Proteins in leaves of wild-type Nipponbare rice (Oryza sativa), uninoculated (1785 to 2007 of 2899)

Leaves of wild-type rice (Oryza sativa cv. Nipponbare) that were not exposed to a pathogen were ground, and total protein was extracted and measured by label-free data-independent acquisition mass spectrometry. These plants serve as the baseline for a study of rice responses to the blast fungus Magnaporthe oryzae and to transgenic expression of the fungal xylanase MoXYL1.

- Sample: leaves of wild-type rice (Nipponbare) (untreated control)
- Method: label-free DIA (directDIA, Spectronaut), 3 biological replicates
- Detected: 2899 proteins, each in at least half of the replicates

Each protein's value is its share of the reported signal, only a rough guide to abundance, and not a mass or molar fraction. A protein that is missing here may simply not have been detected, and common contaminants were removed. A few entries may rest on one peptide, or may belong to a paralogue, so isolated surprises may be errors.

| gene | name | abundance (ppm) |
| --- | --- | --- |
| LOC_Os10g08879 | Nucleotide-sensitive chloride conductance regulator family protein, expressed | 38 |
| LOC_Os03g30000 | Hexosyltransferase | 38 |
| LOC_Os03g54900 | non-specific serine/threonine protein kinase | 38 |
| BIO3-BIO1 | Bifunctional dethiobiotin synthetase/7,8-diamino-pelargonic acid aminotransferase, mitochondrial | 38 |
| NCL2 | Sodium/calcium exchanger NCL2 | 37 |
| LOC_Os03g11470 | Activating signal cointegrator 1 complex subunit 3, putative, expressed | 37 |
| ELP3 | Elongator complex protein 3 | 37 |
| LOC_Os11g41910 | GTPase Der | 37 |
| LOC_Os11g10050 | G-protein alpha subunit, putative, expressed | 37 |
| LOC_Os03g21680 | Phospholipid-transporting ATPase | 37 |
| LOC_Os03g48710 | Expressed protein | 37 |
| LOC_Os03g61060 | Protein kinase domain containing protein, expressed | 37 |
| LOC_Os03g12460 | Expressed protein | 37 |
| LOC_Os10g25430 | Serine-threonine protein phosphatase, putative, expressed | 37 |
| ASB2 | Anthranilate synthase beta subunit 2, chloroplastic | 37 |
| SUS4 | Sucrose synthase 4 | 37 |
| LOC_Os12g41190 | Os12g0604800 protein | 37 |
| Cht5 | Chitinase 5 | 37 |
| LOC_Os03g08270 | Ataxin-2 C-terminal region family protein, expressed | 37 |
| GER7 | Germin-like protein 3-7 | 37 |
| URH1 | Probable uridine nucleosidase 1 | 37 |
| Os06g0320000 | Thioredoxin-like protein Clot | 37 |
| LOC_Os03g34300 | Os03g0454100 protein | 37 |
| LOC_Os03g55310 | Os03g0761000 protein | 37 |
| TUBB8 | Tubulin beta-8 chain | 37 |
| LOC_Os10g39820 | Os10g0545300 protein | 37 |
| LOC_Os10g37980 | Chorismate mutase/prephenate dehydratase | 37 |
| TPC1 | Two pore calcium channel protein 1 | 37 |
| LOC_Os03g44900 | Not1 N-terminal domain, CCR4-Not complex component family protein, expressed | 37 |
| LOC_Os03g19580 | Expressed protein | 36 |
| LOC_Os10g17454 | Os10g0321700 protein | 36 |
| PLP2 | Patatin-like protein 2 | 36 |
| Os05g0239150 | Zinc finger BED domain-containing protein RICESLEEPER 1 | 36 |
| Os04g0530600 | Thioredoxin M2, chloroplastic | 36 |
| Os02g0636300 | DEAD-box ATP-dependent RNA helicase 47A | 36 |
| LOC_Os03g63250 | Conserved oligomeric Golgi complex subunit 2 | 36 |
| AT15 | Acyl transferase 15 | 36 |
| CBT | Calmodulin-binding transcription activator CBT | 36 |
| LOC_Os03g25140 | peptidylprolyl isomerase | 36 |
| LOC_Os10g42840 | NADH dehydrogenase [ubiquinone] 1 alpha subcomplex subunit 12 | 36 |
| Os01g0233000 | Salt stress root protein RS1 | 36 |
| PHYB | Phytochrome B | 36 |
| Os04g0629500 | Thioredoxin-like protein CXXS1 | 36 |
| XCT | Protein XAP5 CIRCADIAN TIMEKEEPER | 36 |
| LOC_Os03g42050 | Importin-beta N-terminal domain containing protein, expressed | 36 |
| LOC_Os10g08474 | Cytochrome P450 family protein, expressed | 36 |
| LOC_Os03g20570 | Cytidine and deoxycytidylate deaminase zinc-binding region family protein, expressed | 36 |
| LOC_Os12g41400 | protein-synthesizing GTPase | 36 |
| RIBF | FAD synthetase, chloroplastic | 36 |
| LOC_Os03g61810 | Guanine deaminase, putative, expressed | 36 |
| Os06g0115400 | Superoxide dismutase [Fe] 1, chloroplastic | 36 |
| UEL-1 | Probable UDP-arabinose 4-epimerase 1 | 36 |
| LOC_Os12g07670 | Transmembrane 9 superfamily member | 36 |
| LOC_Os03g13770 | Expressed protein | 36 |
| LOC_Os03g52300 | Expressed protein | 35 |
| LOC_Os11g36430 | RING-type E3 ubiquitin transferase | 35 |
| ME6 | NADP-dependent malic enzyme, chloroplastic | 35 |
| LOC_Os12g37860 | Expressed protein | 35 |
| Os01g0723600 | Ribose-phosphate pyrophosphokinase 3, chloroplastic | 35 |
| Os09g0401200 | TPR repeat-containing thioredoxin TDX | 35 |
| LOC_Os10g34370 | Expressed protein | 35 |
| LOC_Os11g20689 | Ribosomal RNA-processing protein 43 | 35 |
| Os11g0592800 | CDK5RAP1-like protein | 35 |
| LOC_Os03g61090 | Expressed protein | 35 |
| SKIPA | SNW/SKI-interacting protein A | 35 |
| LOC_Os03g60800 | HAT family dimerisation domain containing protein, expressed | 35 |
| LOC_Os10g35550 | U5 snRNP-associated 102 kDa protein, putative, expressed | 35 |
| Os01g0502700 | Probable histone H2A.5 | 35 |
| Os08g0500300 | Probable protein phosphatase 2C 66 | 35 |
| LOC_Os03g27460 | DnaJ domain containing protein, expressed | 35 |
| NAP1 | Probable protein NAP1 | 35 |
| LOC_Os03g02450 | pyridoxal 5'-phosphate synthase | 35 |
| CPK8 | Calcium-dependent protein kinase 8 | 35 |
| LOC_Os03g51650 | Expressed protein | 35 |
| LOC_Os12g07450 | Os12g0172500 protein | 35 |
| LOC_Os12g09120 | mRNA guanylyltransferase | 35 |
| PRMT6.1 | Probable protein arginine N-methyltransferase 6.1 | 35 |
| Os02g0178400 | Protein transport protein Sec61 subunit gamma | 35 |
| LOC_Os12g36950 | CTP synthase | 35 |
| LOC_Os12g31490 | Expressed protein | 35 |
| LOC_Os12g07480 | Os12g0173300 protein | 35 |
| LOC_Os10g41190 | Hexose carrier protein HEX6, putative, expressed | 34 |
| LOC_Os10g42420 | GTPase activating protein, putative, expressed | 34 |
| LOC_Os11g42450 | Leucine Rich Repeat family protein, expressed | 34 |
| LOC_Os03g09840 | C2 domain-containing protein, putative, expressed | 34 |
| LOC_Os11g38020 | Os11g0592700 protein | 34 |
| CFM3 | CRM-domain containing factor CFM3, chloroplastic/mitochondrial | 34 |
| LOC_Os03g15840 | Glycosyl transferase, group 1 family protein, expressed | 34 |
| LOC_Os10g38140 | glutathione transferase | 34 |
| COX5C | Cytochrome c oxidase subunit 5C | 34 |
| LOC_Os03g10090 | Mannitol transporter, putative, expressed | 34 |
| SAT1 | Probable serine acetyltransferase 1 | 34 |
| LOC_Os12g04150 | Cell death associated protein, putative, expressed | 34 |
| LOC_Os03g48300 | Inositol hexakisphosphate and diphosphoinositol-pentakisphosphate kinase | 34 |
| LOC_Os03g62490 | Prohibitin | 34 |
| LOC_Os03g51220 | Myb-like DNA-binding domain containing protein, expressed | 34 |
| LOC_Os11g44940 | Os11g0673100 protein | 34 |
| RFS | Galactinol--sucrose galactosyltransferase | 34 |
| LOC_Os03g11500 | Expressed protein | 34 |
| LOC_Os03g03180 | Os03g0123600 protein | 34 |
| XOAT4/XOAT3 | Xylan O-acetyltransferase 4 | 33 |
| LOC_Os03g40700 | Presenilin | 33 |
| YSL13 | Probable metal-nicotianamine transporter YSL13 | 33 |
| LOC_Os11g14420 | Protein kinase domain containing protein, expressed | 33 |
| MPK12 | Mitogen-activated protein kinase 12 | 33 |
| LOC_Os10g41380 | Expressed protein | 33 |
| SWEET2A | Bidirectional sugar transporter SWEET2a | 33 |
| Os01g0258700 | Zinc finger CCCH domain-containing protein 6 | 33 |
| EXPB6 | Expansin-B6 | 33 |
| Os01g0281400 | Coatomer subunit beta-2 | 33 |
| CPS2 | Ent-copalyl diphosphate synthase 2, chloroplastic | 33 |
| LOC_Os03g12450 | Nup133 nucleoporin family protein, expressed | 33 |
| Os02g0137500 | Probable histone acetyltransferase HAC-like 1 | 33 |
| LOC_Os03g63450 | Os03g0851500 protein | 33 |
| NFYC4 | Nuclear transcription factor Y subunit C-4 | 33 |
| LOC_Os03g17990 | Protein YIP | 33 |
| LOC_Os12g37910 | GDSL-like Lipase/Acylhydrolase family protein, expressed | 33 |
| HOS66 | Homeobox protein knotted-1-like 3 | 33 |
| LOC_Os10g42250 | Expressed protein | 33 |
| LOC_Os03g14290 | Expressed protein | 33 |
| LOC_Os03g60910 | Pentatricopeptide, putative, expressed | 33 |
| LOC_Os11g27264 | Os11g0460800 protein | 33 |
| PHT1-4 | Probable inorganic phosphate transporter 1-4 | 33 |
| CLPD2 | Chaperone protein ClpD2, chloroplastic | 33 |
| UEL-3 | Probable UDP-arabinose 4-epimerase 3 | 33 |
| RFC3 | Replication factor C subunit 3 | 33 |
| LOC_Os03g50390 | non-specific serine/threonine protein kinase | 32 |
| LOC_Os10g06540 | Os10g0154000 protein | 32 |
| LOC_Os12g10610 | Large ribosomal subunit protein uL14c | 32 |
| LOC_Os03g62640 | RNA-binding protein Luc7-like 2, putative, expressed | 32 |
| BIP131 | Proton pump-interactor BIP131 | 32 |
| LOC_Os03g53070 | PRA1 family protein | 32 |
| APX7 | Probable L-ascorbate peroxidase 7, chloroplastic | 32 |
| SPP3 | Probable sucrose-phosphatase 3 | 32 |
| HDAC1 | Histone deacetylase 1 | 32 |
| LOC_Os12g05600 | Hydrolase, alpha/beta fold family protein, putative, expressed | 32 |
| LOC_Os11g04980 | Long-chain-fatty-acid--CoA ligase | 32 |
| LOC_Os11g08100 | Aspartic proteinase Asp1 | 32 |
| PDIL5-3 | Protein disulfide isomerase-like 5-3 | 32 |
| LOC_Os03g02240 | Expressed protein | 32 |
| LOC_Os11g39990 | Patatin | 32 |
| LOC_Os12g34370 | Adaptor complexes medium subunit family protein, expressed | 32 |
| SAPK8 | Serine/threonine-protein kinase SAPK8 | 32 |
| SDH6 | Succinate dehydrogenase subunit 6, mitochondrial | 32 |
| LOC_Os10g37840 | Expressed protein | 32 |
| FTSH4 | ATP-dependent zinc metalloprotease FTSH 4, mitochondrial | 32 |
| LOC_Os12g29400 | ABA-responsive protein, putative, expressed | 32 |
| XDH | Xanthine dehydrogenase | 32 |
| CCZ1 | Vacuolar fusion protein CCZ1 homolog | 32 |
| AGO1B | Protein argonaute 1B | 32 |
| LOC_Os03g21690 | Lung seven transmembrane receptor family protein, expressed | 32 |
| Os02g0471500 | Probable protein phosphatase 2C 14 | 32 |
| LOC_Os03g19690 | Expressed protein | 31 |
| PTAC12 | Protein PLASTID TRANSCRIPTIONALLY ACTIVE 12, chloroplastic | 31 |
| GATA20 | GATA transcription factor 20 | 31 |
| VPS9A | Vacuolar protein sorting-associated protein 9A | 31 |
| P58B/P58A | DnaJ protein P58IPK homolog B | 31 |
| LOC_Os10g36490 | Tubulin folding cofactor D, putative, expressed | 31 |
| ERG3 | Elicitor-responsive protein 3 | 31 |
| Cht12 | Chitinase 12 | 31 |
| LOC_Os03g17020 | ARF GAP-like zinc finger-containing protein ZIGA2, putative, expressed | 31 |
| LOC_Os03g03280 | Os03g0124200 protein | 31 |
| HAK1 | Potassium transporter 1 | 31 |
| LOC_Os03g02960 | Nascent polypeptide-associated complex alpha subunit, putative, expressed | 31 |
| LOC_Os03g11980 | Beta-hexosaminidase | 31 |
| LOC_Os03g08999 | Os03g0189400 protein | 31 |
| LOC_Os03g01970 | Os03g0110400 protein | 31 |
| LOC_Os03g59360 | Os03g0808300 protein | 31 |
| LOC_Os11g36940 | glucan endo-1,3-beta-D-glucosidase | 31 |
| GER2 | Germin-like protein 8-3 | 30 |
| Os01g0801600 | Probable glycerol-3-phosphate dehydrogenase [NAD(+)] 2, cytosolic | 30 |
| LOC_Os11g41890 | Os11g0637700 protein | 30 |
| LOC_Os10g01550 | Transposon protein, putative, Mutator sub-class, expressed | 30 |
| LOC_Os03g05020 | PIROGI, putative, expressed | 30 |
| LOC_Os11g25160 | Expressed protein | 30 |
| LOC_Os11g08980 | chloroplast protein-transporting ATPase | 30 |
| BAMY2 | Beta-amylase 2, chloroplastic | 30 |
| VLN1 | Villin-1 | 30 |
| IPK1 | Inositol-pentakisphosphate 2-kinase IPK1 | 30 |
| LOC_Os03g48040 | Ferredoxin | 30 |
| LOC_Os10g35560 | Expressed protein | 30 |
| LOC_Os03g44620 | DnaJ protein, putative | 30 |
| LOC_Os03g19650 | Os03g0309800 protein | 30 |
| LOC_Os03g31570 | Os03g0430000 protein | 30 |
| LOC_Os12g17070 | Radical S-adenosyl methionine domain-containing protein 1, mitochondrial | 30 |
| ASA1 | Anthranilate synthase alpha subunit 1, chloroplastic | 30 |
| LOC_Os03g04710 | Expressed protein | 30 |
| MSBP1 | Membrane steroid-binding protein 1 | 30 |
| UGE-3 | UDP-glucose 4-epimerase 3 | 30 |
| LOC_Os09g26960 | Cytochrome P450 | 30 |
| MST6 | Sugar transport protein MST6 | 30 |
| LOC_Os03g17170 | Os03g0279900 protein | 30 |
| LOC_Os03g06520 | Sulfate transporter 3.1, putative, expressed | 30 |
| TPK1 | Thiamine pyrophosphokinase 1 | 30 |
| LOC_Os03g15860 | Os03g0265300 protein | 30 |
| HRD1 | ERAD-associated E3 ubiquitin-protein ligase HRD1 | 30 |
| LOC_Os10g35380 | Expressed protein | 30 |
| CML1 | Calmodulin-like protein 1 | 30 |
| LOC_Os03g44830 | Expressed protein | 30 |
| LOC_Os10g11110 | Expressed protein | 30 |
| LOC_Os03g46920 | Expressed protein | 30 |
| LOC_Os03g49620 | non-specific serine/threonine protein kinase | 29 |
| GF14D | 14-3-3-like protein GF14-D | 29 |
| Os04g0398600 | Probable glucuronosyltransferase Os04g0398600 | 29 |
| LOC_Os10g30100 | Nucleolar protein, putative, expressed | 29 |
| DRB3 | Double-stranded RNA-binding protein 3 | 29 |
| LOC_Os03g55110 | 26S proteasome non-ATPase regulatory subunit 10, putative, expressed | 29 |
| LOC_Os10g41460 | Expressed protein | 29 |
| LOC_Os11g14300 | La domain-containing protein, putative, expressed | 29 |
| LOC_Os10g33720 | Methyltransferase | 29 |
| NPR5 | BTB/POZ domain and ankyrin repeat-containing protein NPR5 | 29 |
| LOC_Os12g05920 | Expressed protein | 29 |
| LOC_Os10g20600 | Os10g0346200 protein | 29 |
| RFC1 | Replication factor C subunit 1 | 29 |
| Os04g0614500 | Probable gamma-aminobutyrate transaminase 2, mitochondrial | 29 |
| LOC_Os03g18180 | Os03g0292800 protein | 29 |
| LOC_Os10g39440 | Hexose transporter, putative, expressed | 29 |
| LOC_Os03g09100 | Anther ethylene-upregulated protein ER1, putative, expressed | 29 |
| LOC_Os10g43075 | Expressed protein | 29 |
| LOC_Os11g32280 | Acetyltransferase, GNAT family protein, expressed | 29 |
| LOC_Os12g43590 | Pyridine nucleotide-disulfide oxidoreductase domain-containing protein 2 | 29 |
| LOC_Os12g37720 | Os12g0564600 protein | 29 |
| LOC_Os11g16550 | GUN4, putative | 29 |